== Oryza sativa OSJNBa0056I11.12 acetylornithine transaminase ==

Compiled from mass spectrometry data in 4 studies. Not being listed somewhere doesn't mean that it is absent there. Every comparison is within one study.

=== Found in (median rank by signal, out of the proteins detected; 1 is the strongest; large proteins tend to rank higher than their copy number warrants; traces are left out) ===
- seed — rank 800 of 6000 (1 study)
- leaf — rank 1900 of 7800 (3 studies, 1100 to 2400)
- cultured cells — rank 1200 of 1900 (1 study)

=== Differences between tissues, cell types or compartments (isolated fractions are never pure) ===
- Oryza sativa; seed vs leaf: 1.8× higher (n=3)